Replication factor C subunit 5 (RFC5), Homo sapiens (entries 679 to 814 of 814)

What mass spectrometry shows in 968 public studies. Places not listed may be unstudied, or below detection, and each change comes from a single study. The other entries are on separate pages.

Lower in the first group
• human neural stem cells differentiated in culture for 14 days vs human neural stem cells in culture | 14 days of differentiation (PBS) vs undifferentiated | 1.9-fold (n=3)
• adipocytes differentiated in culture from stromal vascular fraction cells of human subcutaneous adipose tissue | rosiglitazone vs solvent control | 2-fold (n=7)
• human EW-22 Ewing sarcoma cells with doxycycline-inducible EWSR1-FLI1 shRNA | doxycycline-induced EWSR1-FLI1 knockdown vs untreated | 1.8-fold (n=3)
• human HCC827 lung adenocarcinoma cells | gefitinib-resistant HCC827/GR vs parental HCC827 | 2.5-fold (n=3)
• human HCT116 colorectal cancer cells | CSC-enriched spheroids in serum-free 3D culture vs adherent parental cells in serum-containing medium | 1.9-fold (n=3)
• extracellular vesicles from human HEK-293T cells | TSPAN2 overexpression vs CD63 overexpression | 1.8-fold (n=3)
• human induced pluripotent stem cells undergoing hepatogenic differentiation | day 12 of hepatogenic differentiation vs day 0 undifferentiated | 4.2-fold (n=4)
• human embryonic stem cell-derived skeletal muscle myotubes (GENEA016 line) differentiated in culture | testosterone, follistatin and myokine cocktail combined vs untreated | 1.9-fold (n=3)
• human embryonic stem cell-derived skeletal muscle myotubes (GENEA016 line) differentiated in culture | follistatin vs untreated | 1.8-fold (n=3)
• human HT-1080 fibrosarcoma cells | miR-940 overexpression vs control pre-miR transfection | 1.7-fold (n=4)
• human HT29 colorectal cancer cells | PHD2 and GSTP1 double knockout vs control | 1.8-fold (n=3)
• human Huh7.5 hepatoma cells transduced with lentivirus | dengue virus 2 infection vs mock, in empty-vector control cells | 1.6-fold (n=5)
• human imBMEP-A immortalized bone marrow erythroid progenitor cells | day 7 vs day 0 of differentiation | 14-fold (n=8)
• NP-40-insoluble fraction of human IMR90 lung fibroblasts | replicative senescent vs proliferative | 1.9-fold (n=4)
• NP-40-insoluble fraction of human IMR90 lung fibroblasts | replicative senescent vs proliferative, both ATP-supplemented | 1.8-fold (n=4)
• NP-40-soluble fraction of human IMR90 lung fibroblasts | replicative senescent vs proliferative | 1.6-fold (n=4)
• NP-40-soluble fraction of human IMR90 lung fibroblasts | replicative senescent vs proliferative, both ATP-supplemented | 1.7-fold (n=4)
• total lysate of human IMR90 lung fibroblasts | replicative senescent vs proliferative | 1.8-fold (n=4)
• proliferative early-passage human IMR90 lung fibroblasts | Inflachromene (5 days) vs untreated | 4.5-fold (n=3)
• proliferative early-passage human IMR90 lung fibroblasts | serum starvation (0.01% FBS, 1 day) vs complete medium | 2.5-fold (n=3)
• human IMR90 lung fibroblasts | replicative senescence vs proliferative cells | 1.5-fold (n=4)
• induced hepatocytes differentiated from human iPSCs in culture vs human induced pluripotent stem cells | induced hepatocytes vs iPSCs, both control | 2.2-fold (n=5)
• human hiPSC-derived Ngn2-induced neurons vs human hiPSCs | Ngn2-induced neurons (18 days) vs hiPSCs | 4.8-fold (n=2)
• H9 human embryonic stem cells differentiating into induced neurons by NGN2 induction | day 8 vs day 0 of neuronal differentiation | 1.6-fold (n=2)
• H9 human embryonic stem cells differentiating into induced neurons by NGN2 induction | day 10 vs day 0 of neuronal differentiation | 2.2-fold (n=2)
• H9 human embryonic stem cells differentiating into induced neurons by NGN2 induction | day 12 vs day 0 of neuronal differentiation | 1.7-fold (n=2)
• human iPSC-derived NGN2-induced glial-free excitatory neurons (igNeurons) differentiated from iPSCs | 9 days of differentiation vs undifferentiated iPSCs | 5.1-fold (n=3)
• human iPSC-derived NGN2-induced glial-free excitatory neurons (igNeurons) differentiated from iPSCs | day 40 neurons vs undifferentiated iPSCs | quantified only in iPSC day 0 (n=3)
• human iPSC-derived cells carrying doxycycline-inducible NGN2, cultured feeder-free | day 7 of neuronal induction vs undifferentiated iPSCs | 3.4-fold (n=3)
• human iPSC-derived cells carrying doxycycline-inducible NGN2, cultured feeder-free | day 14 of neuronal induction vs undifferentiated iPSCs | 2.2-fold (n=3)
• human iPSC-derived cardiomyocytes | day 60 vs day 5 of maturation, wild type | 4.8-fold (n=3)
• human iPSC-derived cardiomyocytes | day 60 vs day 5 of maturation, cTnC D65A mutant | 4.9-fold (n=3)
• human iPSC-derived endothelial cells vs human induced pluripotent stem cells | iPSC-derived endothelial cells (day 21) vs undifferentiated iPSCs | 5.3-fold (n=3)
• human induced pluripotent stem cells differentiated into keratinocytes in culture | day 17 of differentiation vs day 0 | 2.8-fold (n=5)
• human KOLF2.1J iPSCs differentiated into neurons in culture | day 7 of neuronal differentiation vs undifferentiated iPSCs | 2.3-fold (n=5)
• human KOLF2.1J iPSCs differentiated into neurons in culture | day 10 of neuronal differentiation vs undifferentiated iPSCs | 3.1-fold (n=5)
• human KOLF2.1J iPSCs differentiated into neurons in culture | day 14 of neuronal differentiation vs undifferentiated iPSCs | 2.9-fold (n=5)
• human KOLF2.1J iPSCs differentiated into neurons in culture | day 21 of neuronal differentiation vs undifferentiated iPSCs | 3.4-fold (n=5)
• human KOLF2.1J iPSCs differentiated into neurons in culture | day 28 of neuronal differentiation vs undifferentiated iPSCs | 4.7-fold (n=5)
• human NGN3-inducible iPSC-derived neurons (NGN3m line) differentiated in culture | day 5 vs day 0 of doxycycline-induced NGN3 differentiation | 1.6-fold (n=3)
• human NGN3-inducible iPSC-derived neurons (NGN3m line) differentiated in culture | day 5 vs day 3 of doxycycline-induced NGN3 differentiation | 2.1-fold (n=3)
• human Ff-I01 iPSCs differentiated into hepatocyte-like cells in 2D culture | day 4 of differentiation vs day 0 iPSCs | 1.7-fold (n=2)
• human Ff-I01 iPSCs differentiated into hepatocyte-like cells in 2D culture | day 7 of differentiation vs day 0 iPSCs | 1.8-fold (n=3)
• human Ff-I01 iPSCs differentiated into hepatocyte-like cells in 2D culture | day 9 of differentiation vs day 0 iPSCs | 1.8-fold (n=3)
• human Ff-I01 iPSCs differentiated into hepatocyte-like cells in 2D culture | day 11 of differentiation vs day 0 iPSCs | 2.1-fold (n=3); this study has 3 more such comparisons
• human jejunal enteroids derived from adult stem cells | basal-out suspension culture vs Matrigel culture, both in differentiation medium for 6 days | 2.9-fold (n=4)
• human jejunal enteroids derived from adult stem cells | apical-out suspension culture vs Matrigel culture, both in differentiation medium for 6 days | 8.5-fold (n=4)
• human K562 cells | 10-fold excess cysteine vs complete medium (24 h) | 1.7-fold (n=4)
• immortalized human KM155C25 skeletal muscle satellite cells | differentiation day 2 (48 h) vs proliferating myoblasts (day -1) | 1.5-fold (n=3)
• immortalized human KM155C25 skeletal muscle satellite cells | differentiation day 3 (72 h) vs proliferating myoblasts (day -1) | 1.7-fold (n=3)
• immortalized human KM155C25 skeletal muscle satellite cells | differentiation day 4 (96 h) vs proliferating myoblasts (day -1) | 1.9-fold (n=3)
• human LNCaP cells grown in charcoal-stripped serum medium | 10 nM R1881 vs ethanol vehicle | 2.4-fold (n=3)
• human LUHMES cells differentiated towards neurons in culture | day 15 of differentiation vs day 0, wild type | 3.2-fold (n=3)
• human MCF7 breast cancer cells | STARD7 shRNA knockdown vs control shRNA | 1.5-fold (n=3)
• human MDA-MB-231 breast cancer cells | palbociclib (7 days) vs DMSO, in serum-containing medium | 2.2-fold (n=2)
• human MDA-MB-231 breast cancer cells | palbociclib (7 days) vs DMSO, serum-free medium for the last 24 h | 2.1-fold (n=3)
• human MDA-MB-231 breast cancer cells | wild-type CXCR4 overexpression vs control | 1.6-fold (n=3)
• human MHH-ES-1 Ewing sarcoma cells with doxycycline-inducible EWSR1-FLI1 shRNA | doxycycline-induced EWSR1-FLI1 knockdown vs untreated | 2.3-fold (n=3)
• pancreatic cells differentiated in vitro from human embryonic stem cell line HUES8 | day 59 duct-like organoids vs day 13 pancreatic progenitors | 1.8-fold (n=3)
• human ReNcell neural stem cells differentiated into neurons | day 3 vs day 0 of neuronal induction, 2D culture | 1.9-fold (n=2)
• human ReNcell neural stem cells differentiated into neurons | day 8 vs day 0 of neuronal induction, 2D culture | 2.7-fold (n=2)
• human ReNcell neural stem cells differentiated into neurons | day 18 vs day 0 of neuronal induction, 2D culture | 2.8-fold (n=2)
• human ReNcell neural stem cells differentiated into neurons | day 3 vs day 0 of neuronal induction, 3D culture | 1.4-fold (n=2)
• human RPE1 cells arrested in G1 with palbociclib | palbociclib 6 days vs 2 days | 1.5-fold (n=3)
• human SH-SY5Y neuroblastoma cells | FT671 vs DMSO, undifferentiated | 1.6-fold (n=3)
• human SH-SY5Y neuroblastoma cells | retinoic acid then retinoic acid plus TPA in 10% FBS for 6 days vs undifferentiated | 1.5-fold (n=3)
• human SH-SY5Y neuroblastoma cells | differentiation for 10 days vs undifferentiated, wild type | 2.9-fold (n=3)
• human SW620 colorectal cancer cells | oxaliplatin vs untreated, both with OGT knockdown | 3.4-fold (n=3)
• PMA-differentiated human THP-1 macrophages vs human THP-1 cells | PMA-differentiated M0 macrophages vs undifferentiated THP-1 monocytes | 2.9-fold (n=3)
• human UM-Chor1 chordoma cells expressing Cas9 | TBXT-inhibiting DARPin D4 vs control DARPin E3_5, both with non-targeting sgRNA | 1.8-fold (n=3)
• human UM-Chor1 chordoma cells expressing Cas9 | TBXT-inhibiting DARPin D4 vs control DARPin E3_5, both with IGFBP3 knockout | 1.6-fold (n=3)
• human WaGa Merkel cell carcinoma cells | TA shRNA knockdown vs no knockdown, both with doxycycline for 9 days | 2.5-fold (n=3)
• human WaGa Merkel cell carcinoma cells | TA shRNA knockdown vs wild type (10 days) | 2.5-fold (n=3)
• human WI-38 fibroblast cells | aging vs control | 6-fold

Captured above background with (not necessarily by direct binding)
• anti-GFP pull-downs from human 293 cells | GFP-USP11(C318S) pull-down vs GFP alone | quantified only in USP11 C318S (n=3)
• RIME pull-downs from human 42D enzalutamide-resistant prostate cancer cells | ARNTL pull-down vs IgG, enzalutamide-resistant 42D cells | 2.4-fold (n=4)
• anti-HA pull-downs from human A549 cells expressing HA-tagged viral proteins | HA-SARS-CoV ORF9b pull-down vs control pull-down | 2.1-fold (n=4)
• immunoprecipitates from human chronic lymphocytic leukemia cells vs immunoprecipitates from human B-cell lysates | TCL1A antibody pull-down vs IgG isotype control | quantified only in CLL TCL1A IP (n=3)
• anti-HSP27 immunoprecipitations from human DU145 prostate cancer cells | HSP27 immunoprecipitation vs beads-only control | 4.9-fold (n=3)
• anti-RNA polymerase I (RP4194) immunoprecipitates from nucleoli of human HCT116 cells | RNA pol I (RP4194) immunoprecipitation vs normal IgG control | quantified only in Pol I IP (n=4)
• anti-FLAG pull-downs from human HEK293 cells stably expressing FLAG-HA-tagged proteins | KAT6A wild-type pull-down vs GFP alone | quantified only in KAT6A wild-type (n=2)
• anti-FLAG pull-downs from human HEK293 cells stably expressing FLAG-HA-tagged proteins | KAT6A WH1 KQ-AA mutant pull-down vs GFP alone | quantified only in KAT6A WH1 mutant (n=3)
• GFP-Trap pull-downs from nuclear-enriched extracts of human HEK293 Flp-In T-REx cells | eGFP-FAN1 pull-down vs parental cells without GFP-FAN1 | 4-fold (n=4)
• anti-Flag pull-downs from human HEK293 cells stably expressing Flag vector or Flag-GNL3 | Flag-GNL3 pull-down vs Flag vector control pull-down | quantified only in Flag-GNL3 (n=3)
• pull-downs from the cytoplasmic fraction of DSP-crosslinked human HEK293-F cells | anti-CCT3 IP vs mock IgG IP, cytoplasmic fraction | quantified only in cytoplasm CCT3 (n=4)
• NeutrAvidin pull-downs of biotinylated proteins from human HEK293T cells expressing mitochondria-targeted BioID2 fusions | active ARL5A (Q70L) bait vs BioID2 alone | 2.5-fold (n=3)
• NeutrAvidin pull-downs of biotinylated proteins from human HEK293T cells expressing mitochondria-targeted BioID2 fusions | inactive ARL5A (T30N) bait vs BioID2 alone | 2.7-fold (n=3)
• NeutrAvidin pull-downs of biotinylated proteins from human HEK293T cells expressing mitochondria-targeted BioID2 fusions | active ARL5B (Q70L) bait vs BioID2 alone | 2.8-fold (n=3)
• anti-GFP chromatin pull-downs from human HEK293T cells with doxycycline-induced GFP-tagged protein | ZBTB11-GFP pull-down vs GFP alone | quantified only in ZBTB11-GFP (n=2)
• anti-GFP chromatin pull-downs from human HEK293T cells with doxycycline-induced GFP-tagged protein | ZBTB7A-GFP pull-down vs GFP alone | quantified only in ZBTB7A-GFP (n=2)
• Strep pull-downs from human HEK293T cells | Strep-Nsp8 (with Nsp7) pull-down vs mock-transfected control pull-down | quantified only in Strep-Nsp8 with Nsp7 (n=3)
• anti-GFP pull-downs from human HEK293T cells transiently expressing split-Venus fragments | FAM134C homodimer pull-down vs Venus fragments alone | quantified only in FAM134C homodimer (n=3)
• Strep-Tactin XT pull-downs from human HEK293T cell lysate | E6AP-Ub conjugate pull-down vs ubiquitin bait pull-down | 3-fold (n=3)
• anti-FLAG pull-downs from mitochondria of human HEK293T cells | TOMM22-FLAG pull-down vs empty vector pull-down | 3.4-fold (n=4)
• anti-FLAG pull-downs from human HEK293T cells expressing dCas9 and a CXCR4-targeting gRNA | MCP-VP16x2-BEL1 pull-down vs unfused MCP pull-down | quantified only in VP16x2-BEL1 (n=4)
• anti-GFP pull-downs from human Hep3B hepatocellular carcinoma cells | NS1 T585E-GFP pull-down vs GFP alone | 570-fold (n=4)
• lysates of interferon-treated, differentiated HBV-replicating HepG2H1.3 cells, pulled down with streptavidin beads | double-stranded DNA oligomer 033 pull-down vs beads only | quantified only in dsDNA 033 (n=4)
• anti-His magnetic bead pull-downs from lysates of human Huh7 cells | His-VHHp62 pull-down vs beads without VHHp62 | 2.5-fold (n=3)
• StcE E447D mucin pull-downs from human K562 leukemia cell lysate vs human K562 leukemia cell lysate | StcE E447D pull-down vs unenriched lysate | 24-fold (n=3)
• streptavidin pull-downs with biotinylated monobodies from human K562 cell lysate | AS25 monobody pull-down vs HA4 Y87A control monobody pull-down | 3.3-fold (n=3)
• RIME pull-downs from human LNCaP prostate cancer cells | ARNTL pull-down vs IgG, cells treated with enzalutamide for 48 h | 2.1-fold (n=4)
• anti-HSP27 immunoprecipitations from human LNCaP prostate cancer cells | HSP27 immunoprecipitation vs beads-only control | 4.3-fold (n=3)
• anti-FLAG pull-downs from human MDA-MB-231 cells | SpCas9-Flag pull-down vs empty-vector control pull-down | 4.9-fold (n=3)
• anti-EVI1 immunoprecipitates from nuclear lysates of human MUTZ3 cells vs IgG control immunoprecipitates from nuclear lysates of human MUTZ3 cells | EVI1 IP vs IgG IP, in 4x PLDLS cells | quantified only in EVI1 IP PLDLS (n=3)
• KMT2A-rearranged B-cell precursor acute lymphoblastic leukemia patient-derived xenograft cells isolated from spleens of NSG mice | surface biotinylation pull-down vs non-biotinylated control | 2.7-fold (n=11)
• anti-HSP27 immunoprecipitations from human PC-3 prostate cancer cells | HSP27 immunoprecipitation vs beads-only control | 5.1-fold (n=3)
• anti-HSP27 immunoprecipitations from human PNT1A non-malignant prostate epithelial cells | HSP27 immunoprecipitation vs beads-only control | 3.1-fold (n=3)
• anti-HA pull-downs from human SH-SY5Y cells stably expressing HA-FLAG-tagged proteins | HA-FLAG-CCNF pull-down vs HA-FLAG-TBC1D7 pull-down | 2.9-fold (n=3)
• nucleic acid affinity pull-downs from lysates of human THP-1 cells | double-stranded ISD vs single-stranded ISD DNA | 7.3-fold (n=3)
• nucleic acid affinity pull-downs from lysates of human THP-1 cells | RNA:ISD hybrid vs single-stranded ISD DNA | 10-fold (n=3)
• GFP-Trap pull-downs from human U2OS cells with doxycycline-inducible GFP-FAM111 constructs | GFP-FAM111A wild type with doxycycline vs no doxycycline | quantified only in FAM111A WT (n=3)
• anti-HA pull-downs of the chromatin fraction from human U2OS SPT6-AID cells | HA-RPB3 pull-down vs untagged control pull-down | 2.3-fold (n=3)
• anti-GFP pull-downs from human U2OS cells | GFP-TPX2 pull-down vs GFP alone | quantified only in GFP-TPX2 (n=3)

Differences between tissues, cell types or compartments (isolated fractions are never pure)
• Homo sapiens | embryonal carcinoma cells vs foreskin fibroblasts | quantified only in EC cells (n=3)
• Homo sapiens | blood outgrowth endothelial cells vs umbilical vein endothelial cells, both untreated | 2.5-fold lower (n=3)
• Homo sapiens | cancer-associated fibroblasts vs cancer cell lines | 2-fold lower (n=3)
• microdissected layers of human developing neocortex | cortical plate vs ventricular zone | 4.3-fold lower (n=4, technical repeats)
• Homo sapiens cultured cells | nucleus vs cytoplasm in mock-infected cells | 3.6-fold higher (n=4)
• Homo sapiens | embryonic stem cells vs foreskin fibroblasts | quantified only in hESCs (n=3)
• Homo sapiens | fibroblasts vs iPSCs | 1.6-fold lower (n=3)
• Homo sapiens | foreskin fibroblasts vs H9 embryonic stem cells | 1.8-fold lower (n=3)
• Homo sapiens | foreskin fibroblasts vs HS980 embryonic stem cells | 1.7-fold lower (n=3)
• Homo sapiens foreskin fibroblasts | nuclear vs cytoplasmic fraction, mock-infected | 2.8-fold higher (n=3)
• Homo sapiens | immortalized HCMEC/D3 cells vs primary HBMVEC | 1.8-fold higher (n=3)
• Homo sapiens HEK293F cells | nuclear fraction vs cytoplasmic fraction | 2.1-fold higher (n=4)
• Homo sapiens | HepG2 cells vs PH5CH hepatocytes | 1.5-fold lower (n=3)
• Homo sapiens | HT-29 cells vs iPSCs | 1.5-fold lower (n=3)
• Homo sapiens | HUVECs vs iPSCs | 4.7-fold lower (n=3)
• extracellular vesicles from conditioned medium of human Jurkat cells | 100,000 g pellet vs 10,000 g pellet | 2.2-fold lower (n=3)
• Homo sapiens | KURAMOCHI vs CAOV3 cells | 1.5-fold lower (n=6)
• sorted cells of the IDH1-mutant astrocytoma-derived line LGG275 after growth factor withdrawal | CD44-negative GLAST-negative oligodendrocyte-like cells vs CD44-positive GLAST-positive astrocyte-like cells | 1.7-fold higher (n=3)
• extracellular vesicles from human MDA-MB-231 breast cancer cells | MoVes vs small EVs | 2-fold lower (n=3)
• Homo sapiens | hSYN1::dTomato+ neurons vs SOX2::EGFP+ progenitors at day 40 | 2.6-fold lower (n=3)
• Homo sapiens | hSYN1::dTomato+ neurons vs SOX2::EGFP+ progenitors at day 60 | 2.1-fold lower (n=3)
• Homo sapiens | hSYN1::dTomato+ neurons vs SOX2::EGFP+ progenitors at day 90 | 1.7-fold lower (n=3)
• Homo sapiens | hSYN1::dTomato+ neurons vs SOX2::EGFP+ progenitors at day 120 | 1.6-fold lower (n=3)